# Cryptococcus neoformans CNAG_05258, Glucose-methanol-choline oxidoreductase

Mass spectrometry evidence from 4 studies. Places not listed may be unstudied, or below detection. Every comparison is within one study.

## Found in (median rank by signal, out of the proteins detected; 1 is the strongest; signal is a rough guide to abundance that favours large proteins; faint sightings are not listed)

cultured cells  no. 1200 of 2700 (3 studies, 180 to 2600)

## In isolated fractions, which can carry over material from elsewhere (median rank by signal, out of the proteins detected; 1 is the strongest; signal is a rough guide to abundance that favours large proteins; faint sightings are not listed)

cultured cells, cytoplasm  no. 1 of 820 (1 study)

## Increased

DMEM at 37°C and 5% CO2 vs YPD at 30°C, wild type, in Cryptococcus neoformans KN99 cells: 2.3-fold (n=4)
latent isolate UgCl223 vs reference strain KN99α, in Cryptococcus neoformans serotype A strains cultured in YPD broth: 4.5-fold (n=4)
hypervirulent isolate UgCl422 vs reference strain KN99α, in Cryptococcus neoformans serotype A strains cultured in YPD broth: 9.3-fold (n=4)